## PC O-20:0_18:1

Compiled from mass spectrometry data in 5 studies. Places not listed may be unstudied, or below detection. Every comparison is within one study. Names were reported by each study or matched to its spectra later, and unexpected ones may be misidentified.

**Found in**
  MIA PaCa-2 cells (Homo sapiens): 2 studies
  A375 cells (Homo sapiens): 1 study
  HCT116 spheroids (Homo sapiens): 1 study
  HT-29 spheroids (Homo sapiens): 1 study
  blood plasma (Mus musculus): 1 study

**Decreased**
  vemurafenib-resistant vs parental [human A375 melanoma cells]: 2.5-fold (n=4)
  ranolazine vs no ranolazine, in vemurafenib-resistant cells [human A375 melanoma cells]: 1.8-fold (n=4)